# Protein changes when human iPSCs form embryoid bodies (1 to 472 of 2360)

Embryoid bodies were generated from the hi12 human induced pluripotent stem cell line by an undirected protocol, in which aggregates leave self-renewal conditions and spontaneously begin differentiating. Their whole-cell proteome was compared with that of undifferentiated hi12 cells in the same TMT multiplex.

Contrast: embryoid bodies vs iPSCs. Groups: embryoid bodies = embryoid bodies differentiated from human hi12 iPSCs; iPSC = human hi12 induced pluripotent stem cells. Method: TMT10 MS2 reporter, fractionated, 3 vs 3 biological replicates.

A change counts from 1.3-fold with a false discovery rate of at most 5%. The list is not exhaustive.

Of 7456 proteins compared, 1178 were higher and 1182 lower in “embryoid bodies” than in “iPSC”.

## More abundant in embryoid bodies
PRTG: 35×, 3/3 agree, q=1e-06; PAX3: 26×, 3/3 agree, q=3e-05; TFPI: 16×, 3/3 agree, q=2e-05; GREB1L: 14×, 3/3 agree, q=8e-07; ZNF503: 13×, 3/3 agree, q=0.0002; PAX6: 13×, 3/3 agree, q=2e-06; SCD5: 13×, 3/3 agree, q=4e-05; WLS: 12×, 3/3 agree, q=3e-06; NRGN: 12×, 3/3 agree, q=2e-05; LEF1: 12×, 3/3 agree, q=9e-05; MACROH2A2: 10×, 3/3 agree, q=5e-07; C11orf96: 9.6×, 3/3 agree, q=2e-05; NCALD: 9.5×, 3/3 agree, q=0.004; WNT8B: 9.2×, 3/3 agree, q=5e-05; DCLK2: 8.9×, 3/3 agree, q=2e-05; SOX9: 8.9×, 3/3 agree, q=2e-06; FST: 8.8×, 3/3 agree, q=3e-06; DACH1: 8.7×, 3/3 agree, q=4e-06; HOMEZ: 8.7×, 3/3 agree, q=1e-05; MYL4: 8.2×, 3/3 agree, q=7e-06; PCBP4: 7.5×, 3/3 agree, q=5e-06; EPHA4: 7.5×, 3/3 agree, q=5e-07; KCTD1: 7.5×, 3/3 agree, q=2e-05; CLIC6: 7.4×, 3/3 agree, q=2e-06; MAP6: 7.3×, 3/3 agree, q=0.0002; CRB2: 7.3×, 3/3 agree, q=4e-05; YAF2: 7.1×, 3/3 agree, q=5e-06; CRABP2: 7.1×, 3/3 agree, q=4e-07; ZNF516: 6.9×, 3/3 agree, q=1e-05.
WNT2B: 6.9×, 3/3 agree, q=3e-05; SOAT1: 6.7×, 3/3 agree, q=4e-06; CDH6: 6.7×, 3/3 agree, q=5e-05; CBX8: 6.7×, 3/3 agree, q=1e-05; TPPP3: 6.5×, 3/3 agree, q=3e-05; PHC2: 6.5×, 3/3 agree, q=0.001; ARL4C: 6.2×, 3/3 agree, q=7e-06; MAP2: 6.1×, 3/3 agree, q=8e-07; MBNL2: 6.1×, 3/3 agree, q=7e-06; LSAMP: 6.1×, 3/3 agree, q=7e-07; COLEC12: 6.1×, 3/3 agree, q=2e-06; COL3A1: 6×, 3/3 agree, q=8e-05; CDKN1A: 6×, 3/3 agree, q=0.001; EFNB1: 6×, 3/3 agree, q=5e-05; ADGRL3: 6×, 3/3 agree, q=1e-06; SRGAP3: 5.8×, 3/3 agree, q=1e-05; TMSB15B/TMSB15A: 5.8×, 3/3 agree, q=2e-06; TPBG: 5.7×, 3/3 agree, q=2e-06; GLI3: 5.7×, 3/3 agree, q=6e-07; PLIN2: 5.7×, 3/3 agree, q=2e-06; CASZ1: 5.7×, 3/3 agree, q=0.0002; H1-0: 5.6×, 3/3 agree, q=5e-06; RAI1: 5.6×, 3/3 agree, q=3e-06; CNTFR: 5.6×, 3/3 agree, q=0.001; CUEDC1: 5.5×, 3/3 agree, q=2e-05; ROR2: 5.4×, 3/3 agree, q=1e-06; CTNNA2: 5.3×, 3/3 agree, q=8e-07; ZEB1: 5.2×, 3/3 agree, q=1e-05; HOXB7: 4.9×, 3/3 agree, q=2e-05.
TNFRSF19: 4.9×, 3/3 agree, q=0.0001; NEBL: 4.8×, 3/3 agree, q=9e-06; ZEB2: 4.8×, 3/3 agree, q=0.02; CST1: 4.8×, 3/3 agree, q=2e-05; SDSL: 4.8×, 3/3 agree, q=0.0003; ZNF521: 4.8×, 3/3 agree, q=1e-06; MSI1: 4.8×, 3/3 agree, q=8e-07; NR2F2/NR2F1: 4.8×, 3/3 agree, q=1e-05; H2AC18/H2AC20: 4.8×, 3/3 agree, q=0.0001; CPE: 4.7×, 3/3 agree, q=0.0005; NCAM1: 4.7×, 3/3 agree, q=5e-07; COL11A1: 4.7×, 3/3 agree, q=1e-06; FABP7: 4.7×, 3/3 agree, q=6e-07; USP3: 4.6×, 3/3 agree, q=1e-05; FBN2: 4.5×, 3/3 agree, q=4e-05; AHDC1: 4.3×, 3/3 agree, q=4e-06; SESN3: 4.2×, 3/3 agree, q=1e-05; MEIS2: 4.2×, 3/3 agree, q=0.002; P3H2: 4.1×, 3/3 agree, q=2e-06; ENO3: 4×, 3/3 agree, q=2e-06; SRR: 3.9×, 3/3 agree, q=7e-06; SOX5/SOX6: 3.8×, 3/3 agree, q=0.0001; LRP4: 3.8×, 3/3 agree, q=1e-06; H1-10: 3.7×, 3/3 agree, q=9e-06; CEP112: 3.7×, 3/3 agree, q=0.01; PALLD: 3.7×, 3/3 agree, q=5e-07; PLEKHG1: 3.7×, 3/3 agree, q=0.003; CRIP1: 3.7×, 3/3 agree, q=1e-05; COL2A1: 3.7×, 3/3 agree, q=0.008.
SDK2: 3.7×, 3/3 agree, q=0.0003; LRRC4B: 3.7×, 3/3 agree, q=0.002; TGM2: 3.6×, 3/3 agree, q=3e-06; ZNF185: 3.6×, 3/3 agree, q=5e-07; CA2: 3.6×, 3/3 agree, q=5e-07; TLE4: 3.5×, 3/3 agree, q=0.0003; CRIP2: 3.5×, 3/3 agree, q=1e-05; ARHGAP24: 3.5×, 3/3 agree, q=1e-05; COLGALT2: 3.5×, 3/3 agree, q=0.0003; SCRN3: 3.4×, 3/3 agree, q=0.0005; CHD3: 3.4×, 3/3 agree, q=5e-05; EFR3B: 3.4×, 3/3 agree, q=0.002; MSI2: 3.3×, 3/3 agree, q=2e-06; LIX1L: 3.3×, 3/3 agree, q=0.0002; KBTBD11: 3.3×, 3/3 agree, q=0.004; PREX1: 3.2×, 3/3 agree, q=3e-05; HMGA2: 3.2×, 3/3 agree, q=7e-06; KIAA0513: 3.2×, 3/3 agree, q=5e-05; PTN: 3.2×, 3/3 agree, q=3e-05; EPB41L1: 3.2×, 3/3 agree, q=1e-05; BBS9: 3.2×, 3/3 agree, q=0.008; GREB1: 3.2×, 3/3 agree, q=0.0002; IGFBP7: 3.2×, 3/3 agree, q=2e-05; PTMS: 3.1×, 3/3 agree, q=1e-06; DPYSL4: 3.1×, 3/3 agree, q=5e-06; NR6A1: 3×, 3/3 agree, q=2e-06; CA3: 3×, 3/3 agree, q=1e-05; JAG1: 3×, 3/3 agree, q=7e-06; EGLN1: 3×, 3/3 agree, q=4e-05.
DERA: 3×, 3/3 agree, q=1e-06; PALM: 3×, 3/3 agree, q=2e-06; EPHA7: 3×, 3/3 agree, q=3e-06; RNF170: 3×, 3/3 agree, q=0.0005; BCAR3: 2.9×, 3/3 agree, q=1e-05; LOXL3: 2.9×, 3/3 agree, q=3e-05; CLU: 2.9×, 3/3 agree, q=2e-06; LAMB1: 2.9×, 3/3 agree, q=5e-07; ZSWIM9: 2.9×, 3/3 agree, q=0.0005; FHL1: 2.9×, 3/3 agree, q=5e-07; KRT18: 2.9×, 3/3 agree, q=6e-07; COL5A1: 2.9×, 3/3 agree, q=2e-06; IFT22: 2.8×, 3/3 agree, q=0.0002; SIPA1L2: 2.8×, 3/3 agree, q=7e-05; MAPK8IP3: 2.8×, 3/3 agree, q=1e-05; KDM4B: 2.8×, 3/3 agree, q=2e-05; CDH2: 2.8×, 3/3 agree, q=4e-06; SPA17: 2.8×, 3/3 agree, q=5e-05; VAT1L: 2.8×, 3/3 agree, q=0.0002; HPCAL1/HPCA: 2.8×, 3/3 agree, q=0.0003; CCDC167: 2.8×, 3/3 agree, q=1e-05; CADM1: 2.8×, 3/3 agree, q=7e-06; DDAH2: 2.8×, 3/3 agree, q=0.0004; CDK6: 2.7×, 3/3 agree, q=2e-06; FUT8: 2.7×, 3/3 agree, q=4e-05; MSRB3: 2.7×, 3/3 agree, q=7e-05; ZFP91: 2.7×, 3/3 agree, q=0.001; ANXA1: 2.7×, 3/3 agree, q=4e-06; ATAT1: 2.7×, 3/3 agree, q=0.0002.
OSBPL6: 2.7×, 3/3 agree, q=0.0006; DENND2B: 2.7×, 3/3 agree, q=7e-05; MLLT3: 2.7×, 3/3 agree, q=0.0009; IDH2: 2.7×, 3/3 agree, q=7e-07; CROT: 2.7×, 3/3 agree, q=8e-05; CDKN1B: 2.6×, 3/3 agree, q=0.001; SNCA: 2.6×, 3/3 agree, q=2e-06; TTC28: 2.6×, 3/3 agree, q=5e-06; ALDH1A1: 2.6×, 3/3 agree, q=4e-06; SCARA3: 2.6×, 3/3 agree, q=0.0003; CRAT: 2.6×, 3/3 agree, q=0.0003; MDK: 2.6×, 3/3 agree, q=9e-06; CRABP1: 2.6×, 3/3 agree, q=2e-06; MMADHC: 2.6×, 3/3 agree, q=0.04; ADARB1: 2.6×, 3/3 agree, q=0.0004; KRT8: 2.6×, 3/3 agree, q=6e-07; RBP1: 2.6×, 3/3 agree, q=3e-06; DPYSL5: 2.6×, 3/3 agree, q=0.002; SEMA3C: 2.6×, 3/3 agree, q=0.01; JUND: 2.5×, 3/3 agree, q=7e-05; BCL9: 2.5×, 3/3 agree, q=0.0005; CAMK2D: 2.5×, 3/3 agree, q=3e-06; IFT122: 2.5×, 3/3 agree, q=0.007; JUN: 2.5×, 3/3 agree, q=0.0005; KRT19: 2.5×, 3/3 agree, q=6e-07; EVL: 2.5×, 3/3 agree, q=0.0002; HP1BP3: 2.5×, 3/3 agree, q=1e-06; HABP4: 2.5×, 3/3 agree, q=0.0001; SSBP4: 2.5×, 3/3 agree, q=3e-05.
ALDH5A1: 2.5×, 3/3 agree, q=2e-05; MACROD1: 2.5×, 3/3 agree, q=3e-05; RILPL1: 2.5×, 3/3 agree, q=2e-05; PRKCE/PRKCH: 2.5×, 3/3 agree, q=0.003; NAB2: 2.5×, 3/3 agree, q=6e-05; ATP1A2: 2.5×, 3/3 agree, q=2e-05; CAMK1: 2.5×, 3/3 agree, q=0.0008; ZFTRAF1: 2.5×, 3/3 agree, q=2e-05; AGAP3: 2.5×, 3/3 agree, q=0.0007; HMGB2: 2.5×, 3/3 agree, q=8e-07; NEFM: 2.5×, 3/3 agree, q=2e-06; MVB12B: 2.5×, 3/3 agree, q=0.0003; SH3KBP1: 2.4×, 3/3 agree, q=2e-05; NSD2: 2.4×, 3/3 agree, q=2e-06; LRP2: 2.4×, 3/3 agree, q=0.005; GLIPR2: 2.4×, 3/3 agree, q=5e-05; TBCEL: 2.4×, 3/3 agree, q=0.03; TPP1: 2.4×, 3/3 agree, q=6e-05; RHOB: 2.4×, 3/3 agree, q=4e-06; JCAD: 2.4×, 3/3 agree, q=8e-05; SUFU: 2.4×, 3/3 agree, q=0.02; MAP7D1: 2.4×, 3/3 agree, q=3e-05; SPTBN2: 2.4×, 3/3 agree, q=8e-07; ZNF362: 2.4×, 3/3 agree, q=6e-05; NEO1: 2.4×, 3/3 agree, q=1e-05; AMOT: 2.4×, 3/3 agree, q=0.0003; TYMS: 2.4×, 3/3 agree, q=2e-06; DSP: 2.4×, 3/3 agree, q=1e-06; CBFB: 2.4×, 3/3 agree, q=4e-05.
VAMP2: 2.4×, 3/3 agree, q=0.004; DMD: 2.3×, 3/3 agree, q=3e-05; TGFB1: 2.3×, 3/3 agree, q=3e-05; AJUBA: 2.3×, 3/3 agree, q=1e-05; TERF2: 2.3×, 3/3 agree, q=2e-05; NFYA: 2.3×, 3/3 agree, q=0.04; TCEA2: 2.3×, 3/3 agree, q=4e-05; ATP2B3: 2.3×, 3/3 agree, q=0.001; RAB11FIP2: 2.3×, 3/3 agree, q=0.0003; MIDEAS: 2.3×, 3/3 agree, q=0.0002; FAM168A: 2.3×, 3/3 agree, q=0.006; ASAP2: 2.3×, 3/3 agree, q=4e-05; TMEM109: 2.3×, 3/3 agree, q=1e-05; CCDC85C: 2.3×, 3/3 agree, q=2e-05; CRYAB: 2.3×, 3/3 agree, q=7e-05; ABR: 2.3×, 3/3 agree, q=4e-06; KCTD12: 2.3×, 3/3 agree, q=0.0001; ZNF280C: 2.3×, 3/3 agree, q=0.0001; PHF20L1: 2.3×, 3/3 agree, q=0.0007; OTX2: 2.3×, 3/3 agree, q=3e-05; BCL7A: 2.3×, 3/3 agree, q=3e-05; OSCP1: 2.3×, 3/3 agree, q=0.0002; CAB39L: 2.3×, 3/3 agree, q=0.0002; NGFR: 2.3×, 3/3 agree, q=0.0002; OTUD3: 2.3×, 3/3 agree, q=0.004; KHDRBS3: 2.3×, 3/3 agree, q=1e-05; TCAF1: 2.3×, 3/3 agree, q=0.0003; PLCG2: 2.3×, 3/3 agree, q=0.01; FAM171A2: 2.3×, 3/3 agree, q=0.0003.
PGM1: 2.2×, 3/3 agree, q=4e-06; COX7A2: 2.2×, 3/3 agree, q=0.0002; FILIP1L: 2.2×, 3/3 agree, q=4e-05; LARP7: 2.2×, 3/3 agree, q=1e-05.

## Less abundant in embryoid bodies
MT1X: 22×, 2/2 agree, q=8e-05; MT1H/MT1HL1: 15×, 3/3 agree, q=5e-06; MBP: 13×, 3/3 agree, q=3e-06; CRIPTO3/CRIPTO: 11×, 3/3 agree, q=9e-06; LCP1: 9.1×, 3/3 agree, q=1e-06; TNFRSF8: 7.8×, 3/3 agree, q=4e-06; FAM111A: 7.7×, 3/3 agree, q=0.007; TTC39C: 7.3×, 3/3 agree, q=2e-06; LAD1: 7.1×, 3/3 agree, q=9e-06; PRDM14: 7×, 3/3 agree, q=5e-06; MT1G: 6.8×, 3/3 agree, q=1e-05; POTEE/POTEF/POTEI/…: 6.6×, 3/3 agree, q=3e-06; RAB17: 6.3×, 3/3 agree, q=0.0002; PIM2: 6.1×, 2/2 agree, q=0.0003; ANOS1: 5.9×, 3/3 agree, q=6e-07.
EPCAM: 5.8×, 3/3 agree, q=8e-07; CDH3: 5.7×, 3/3 agree, q=5e-06; DNMT3B: 5.6×, 3/3 agree, q=4e-07; SLC7A3: 5.5×, 3/3 agree, q=9e-06; ESRP1: 5.5×, 3/3 agree, q=6e-07; C6orf132: 5.3×, 3/3 agree, q=4e-05; LAMA5: 5.2×, 3/3 agree, q=5e-07; ACAP1: 5.1×, 3/3 agree, q=5e-05; PCDH1: 5×, 3/3 agree, q=5e-07; LRAT: 5×, 3/3 agree, q=1e-05; SPINT1: 4.9×, 3/3 agree, q=8e-07; RFLNB: 4.9×, 3/3 agree, q=0.002; L1TD1: 4.8×, 3/3 agree, q=7e-07; RUNX1T1/CBFA2T3: 4.8×, 3/3 agree, q=4e-05; TRIM6: 4.7×, 3/3 agree, q=3e-06.
EPHA1: 4.7×, 3/3 agree, q=8e-07; SMPDL3B: 4.7×, 3/3 agree, q=2e-06; FTL: 4.5×, 3/3 agree, q=9e-07; ESRP2: 4.5×, 3/3 agree, q=5e-07; SP110: 4.5×, 3/3 agree, q=2e-05; ARHGEF5: 4.5×, 3/3 agree, q=3e-06; ZSCAN10: 4.4×, 3/3 agree, q=1e-06; GNA14: 4.4×, 3/3 agree, q=0.001; ATP1A3: 4.4×, 3/3 agree, q=0.001; RBM47: 4.4×, 3/3 agree, q=8e-07; ZNF33B/ZNF33A: 4.4×, 3/3 agree, q=1e-05; MLPH: 4.4×, 3/3 agree, q=4e-05; DNAJA4: 4.3×, 3/3 agree, q=1e-05; PKP3: 4.2×, 3/3 agree, q=3e-05; RAP1GAP2: 4.2×, 3/3 agree, q=2e-06.
TCEAL8: 4.1×, 3/3 agree, q=6e-05; PIPOX: 4×, 3/3 agree, q=5e-06; CDH1: 4×, 3/3 agree, q=5e-07; FAM124A: 4×, 3/3 agree, q=9e-06; SLC29A1: 4×, 3/3 agree, q=4e-06; ICA1: 4×, 3/3 agree, q=4e-06; MET: 4×, 3/3 agree, q=0.002; POU5F1/POU5F1B: 3.9×, 3/3 agree, q=1e-06; MLKL: 3.9×, 3/3 agree, q=0.0002; GRB7: 3.9×, 3/3 agree, q=3e-05; ZNF483: 3.9×, 3/3 agree, q=2e-06; SHANK2: 3.8×, 3/3 agree, q=2e-06; HAPLN3: 3.8×, 3/3 agree, q=7e-06; SOX15: 3.8×, 3/3 agree, q=7e-05; LAMB2: 3.8×, 3/3 agree, q=4e-06.
APOD: 3.8×, 3/3 agree, q=8e-05; CARD11: 3.8×, 3/3 agree, q=2e-05; CNMD: 3.8×, 3/3 agree, q=2e-06; TYRO3: 3.7×, 3/3 agree, q=0.001; PRR5: 3.7×, 3/3 agree, q=9e-05; FHIP1A: 3.7×, 3/3 agree, q=2e-05; IRF6: 3.7×, 3/3 agree, q=3e-05; DPPA4: 3.7×, 3/3 agree, q=2e-06; CRYBG1: 3.6×, 3/3 agree, q=2e-06; AASS: 3.6×, 3/3 agree, q=5e-07; AFM: 3.6×, 3/3 agree, q=3e-05; VSNL1: 3.6×, 3/3 agree, q=1e-06; ITPK1: 3.5×, 3/3 agree, q=1e-05; DSG2: 3.5×, 3/3 agree, q=7e-07; GMDS: 3.5×, 3/3 agree, q=1e-06.
CYP2S1: 3.5×, 3/3 agree, q=6e-07; UGT8: 3.5×, 3/3 agree, q=0.0005; MT1E: 3.5×, 3/3 agree, q=0.0001; GALNT3: 3.4×, 3/3 agree, q=5e-05; MYC: 3.4×, 3/3 agree, q=4e-05; AP1M2: 3.4×, 3/3 agree, q=4e-05; JARID2: 3.4×, 3/3 agree, q=5e-06; IQSEC2: 3.4×, 3/3 agree, q=4e-05; MAP7: 3.4×, 3/3 agree, q=1e-06; CDCP1: 3.4×, 3/3 agree, q=4e-06; L1RE1: 3.4×, 3/3 agree, q=8e-07; IDO1: 3.4×, 3/3 agree, q=0.002; ITPR3: 3.3×, 3/3 agree, q=5e-07; RPL22L1: 3.3×, 3/3 agree, q=2e-05; ITPR2: 3.3×, 3/3 agree, q=2e-06.
CALB1: 3.2×, 3/3 agree, q=0.0005; TAP1: 3.2×, 3/3 agree, q=0.0002; CD9: 3.2×, 3/3 agree, q=6e-06; FAM241B: 3.1×, 2/2 agree, q=0.002; PRKCQ: 3.1×, 3/3 agree, q=0.0001; FERMT1: 3.1×, 3/3 agree, q=0.0001; SHISA2: 3.1×, 3/3 agree, q=0.01; HERC5: 3.1×, 3/3 agree, q=2e-05; TUBA4A: 3.1×, 3/3 agree, q=0.0001; PARP14: 3.1×, 3/3 agree, q=4e-06; ZNF90: 3.1×, 3/3 agree, q=2e-05; FTH1: 3.1×, 3/3 agree, q=1e-05; VCAN: 3.1×, 3/3 agree, q=4e-06; ALAS1: 3.1×, 3/3 agree, q=0.03; SLC39A14: 3.1×, 3/3 agree, q=0.0002.
DTX3L: 3.1×, 3/3 agree, q=0.0002; AK4: 3.1×, 3/3 agree, q=6e-07; CAMKV: 3×, 3/3 agree, q=5e-05; HTATIP2: 3×, 3/3 agree, q=2e-06; OCIAD2: 3×, 3/3 agree, q=5e-07; SYN1: 3×, 3/3 agree, q=0.0001; CYBA: 2.9×, 3/3 agree, q=2e-05; GGT1/GGT3P/GGT2P: 2.9×, 3/3 agree, q=0.0004; CGAS: 2.9×, 3/3 agree, q=5e-06; PYCARD: 2.9×, 3/3 agree, q=5e-05; KLRG2: 2.9×, 3/3 agree, q=3e-05; SLC1A1: 2.8×, 3/3 agree, q=0.0002; GPC4: 2.8×, 3/3 agree, q=7e-07; LCK: 2.8×, 3/3 agree, q=0.02; ARFGEF3: 2.8×, 3/3 agree, q=4e-06.
SLC43A1: 2.8×, 3/3 agree, q=0.0002; FHDC1: 2.8×, 3/3 agree, q=4e-05; SLC38A2: 2.8×, 3/3 agree, q=0.0005; POLR3G: 2.8×, 3/3 agree, q=3e-06; KDF1: 2.8×, 3/3 agree, q=0.006; NLGN4X/NLGN4Y: 2.7×, 3/3 agree, q=4e-06; SPINT2: 2.7×, 3/3 agree, q=3e-06; CDC6: 2.7×, 3/3 agree, q=6e-05; SPATS2L: 2.7×, 3/3 agree, q=1e-06; SEMA4D: 2.7×, 3/3 agree, q=0.0002; MTARC2: 2.7×, 3/3 agree, q=0.0008; STXBP5: 2.6×, 3/3 agree, q=0.0006; ABCB6: 2.6×, 3/3 agree, q=2e-05; TDRP: 2.6×, 3/3 agree, q=0.001; PDZD4: 2.6×, 3/3 agree, q=7e-06.
HMGCR: 2.6×, 3/3 agree, q=1e-06; FZD7: 2.6×, 3/3 agree, q=9e-06; ITGB5: 2.6×, 3/3 agree, q=3e-06; ARHGAP4: 2.6×, 3/3 agree, q=0.002; PIF1: 2.6×, 3/3 agree, q=0.003; FAR2: 2.6×, 3/3 agree, q=0.0002; TRIM22: 2.6×, 3/3 agree, q=1e-05; GATM: 2.6×, 3/3 agree, q=0.03; PALD1: 2.5×, 3/3 agree, q=4e-05; VASH2: 2.5×, 3/3 agree, q=6e-05; HOOK1: 2.5×, 3/3 agree, q=1e-06; TJP2: 2.5×, 3/3 agree, q=6e-07; NPR2/NPR1: 2.5×, 3/3 agree, q=0.001; CORO2A: 2.5×, 3/3 agree, q=0.0002; ENPP1: 2.5×, 3/3 agree, q=0.0001.
PPP3R1: 2.5×, 3/3 agree, q=0.01; MGST1: 2.5×, 3/3 agree, q=2e-05; PAIP2B: 2.5×, 3/3 agree, q=6e-05; MT1M: 2.5×, 3/3 agree, q=0.0004; OCLN: 2.5×, 3/3 agree, q=5e-06; SLC7A8: 2.5×, 3/3 agree, q=1e-05; MYSM1: 2.5×, 3/3 agree, q=2e-05; CDCA7L: 2.5×, 3/3 agree, q=1e-05; IGSF8: 2.5×, 3/3 agree, q=3e-05; COBL: 2.5×, 3/3 agree, q=0.0008; RIGI: 2.5×, 3/3 agree, q=4e-05; PTPN6: 2.5×, 3/3 agree, q=3e-06; CARMIL1: 2.5×, 3/3 agree, q=9e-07; CD74: 2.4×, 3/3 agree, q=6e-06; TNIK: 2.4×, 3/3 agree, q=1e-06.
DYSF: 2.4×, 3/3 agree, q=0.0005; CLDN6: 2.4×, 3/3 agree, q=8e-05; AKAP1: 2.4×, 3/3 agree, q=6e-06; GSDMD: 2.4×, 3/3 agree, q=8e-05; CGNL1: 2.4×, 3/3 agree, q=8e-07; RASSF3: 2.4×, 3/3 agree, q=6e-05; SLC7A5: 2.4×, 3/3 agree, q=7e-06; TAOK3: 2.4×, 3/3 agree, q=0.01; DTX2: 2.4×, 3/3 agree, q=4e-05; ITM2B: 2.4×, 3/3 agree, q=0.009; CYC1: 2.4×, 3/3 agree, q=6e-05; NOCT: 2.4×, 3/3 agree, q=0.0002; PDP2: 2.3×, 3/3 agree, q=0.0005; BCAM: 2.3×, 3/3 agree, q=2e-05; CAPN6: 2.3×, 3/3 agree, q=5e-05.
TERF1: 2.3×, 3/3 agree, q=2e-05; NQO1: 2.3×, 3/3 agree, q=2e-06; HMGN5: 2.3×, 3/3 agree, q=4e-05; EPB41L4B: 2.3×, 3/3 agree, q=0.002; CORO1A: 2.3×, 3/3 agree, q=3e-06; DHRS3: 2.3×, 3/3 agree, q=0.004; TRPC4AP: 2.3×, 3/3 agree, q=0.0004; FLT1: 2.3×, 3/3 agree, q=0.002; EPHX1: 2.3×, 3/3 agree, q=4e-05; RRM2B: 2.3×, 3/3 agree, q=5e-05; SH3GL3: 2.3×, 3/3 agree, q=0.0001; NLRP2: 2.3×, 3/3 agree, q=2e-05; CAPG: 2.3×, 3/3 agree, q=1e-05; EIF2AK4: 2.3×, 3/3 agree, q=2e-06; GEMIN7: 2.3×, 3/3 agree, q=0.02.
ARHGAP23: 2.3×, 3/3 agree, q=0.0002; CKMT1A: 2.3×, 3/3 agree, q=8e-05; COX17: 2.3×, 3/3 agree, q=0.0009; PALM3: 2.3×, 3/3 agree, q=5e-05; LPL: 2.3×, 3/3 agree, q=2e-05; ATP2A3: 2.3×, 3/3 agree, q=5e-05; GFPT2: 2.3×, 3/3 agree, q=3e-05; HECW1: 2.2×, 3/3 agree, q=0.0006; SLC16A10: 2.2×, 3/3 agree, q=3e-05; DPH1: 2.2×, 3/3 agree, q=0.002; VRTN: 2.2×, 3/3 agree, q=2e-05; CBR1: 2.2×, 3/3 agree, q=5e-06; F11R: 2.2×, 3/3 agree, q=8e-05; ITM2C: 2.2×, 3/3 agree, q=0.001; SLC16A1: 2.2×, 3/3 agree, q=1e-05.
OSBPL10: 2.2×, 3/3 agree, q=0.0002; FKBP4: 2.2×, 3/3 agree, q=2e-06; GPAT3: 2.2×, 3/3 agree, q=7e-05; FOXO1: 2.2×, 3/3 agree, q=6e-05; DBNDD1: 2.2×, 3/3 agree, q=0.0003; NLN: 2.2×, 3/3 agree, q=1e-05; UGP2: 2.2×, 3/3 agree, q=2e-06; FAM83G: 2.2×, 3/3 agree, q=9e-05; FHOD1: 2.2×, 3/3 agree, q=2e-06; MRS2: 2.1×, 3/3 agree, q=0.0005; CGN: 2.1×, 3/3 agree, q=5e-06; APOL2: 2.1×, 3/3 agree, q=0.0002; PLS1: 2.1×, 3/3 agree, q=1e-05; GPM6B: 2.1×, 3/3 agree, q=0.0002; MID1IP1: 2.1×, 3/3 agree, q=0.0004.
VIL1: 2.1×, 3/3 agree, q=7e-06; HK1: 2.1×, 3/3 agree, q=8e-06; TOR4A: 2.1×, 3/3 agree, q=0.0002; PPP1R17: 2.1×, 3/3 agree, q=0.001; TIAM2: 2.1×, 3/3 agree, q=0.002; MTARC1: 2.1×, 3/3 agree, q=0.0001; FAM169A: 2.1×, 3/3 agree, q=0.002; SNCG: 2.1×, 3/3 agree, q=7e-05; SYT6: 2.1×, 3/3 agree, q=4e-05; GDAP1: 2.1×, 3/3 agree, q=1e-05; VWA1: 2.1×, 3/3 agree, q=0.0004.

Gains include developmental transcription factors PAX6, PAX3, SOX9, LEF1 and DACH1 and the Wnt ligand WNT8B, pointing to early neuroectoderm and neural-crest-like fates. Pluripotency-associated proteins such as PRDM14, CRIPTO, DNMT3B and EPCAM fall. Several metallothioneins are also lower in embryoid bodies, and the differentiating cultures are mixed in cell type.